**BPNT2 (Golgi-resident adenosine 3',5'-bisphosphate 3'-phosphatase), Bos taurus**

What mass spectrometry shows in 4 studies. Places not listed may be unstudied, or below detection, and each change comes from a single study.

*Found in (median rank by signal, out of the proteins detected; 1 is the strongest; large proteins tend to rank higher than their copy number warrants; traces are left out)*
granulosa cells  #2000 of 4100 (1 study)
MDBK cells  #2200 of 3100 (1 study)
anterior pituitary  #2500 of 3800 (1 study)

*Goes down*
conventional differentiation medium vs undifferentiated myoblasts in myoblast medium, in primary bovine myoblast lines derived from skeletal muscle and expanded in culture: 1.8× (n=2)